Macaca mulatta Serpin B5 (SERPINB5) [F7ASZ9]

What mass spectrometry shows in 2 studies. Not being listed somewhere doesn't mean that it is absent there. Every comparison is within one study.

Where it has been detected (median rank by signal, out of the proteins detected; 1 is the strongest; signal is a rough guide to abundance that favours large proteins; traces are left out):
- skin of back [no. 170 of 5300 (1 study)]
- facial skin [no. 220 of 3400 (1 study)]
- thymus [no. 2400 of 6800 (1 study)]
- stomach [no. 4200 of 6600 (1 study)]
- fallopian tube [no. 4400 of 6400 (1 study)]

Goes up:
- gestation day 110 vs day 85 — albumin-depleted amniotic fluid from pregnant rhesus macaques — 2.4x (n=7)
- gestation day 135 vs day 85 — albumin-depleted amniotic fluid from pregnant rhesus macaques — 2.7x (n=7)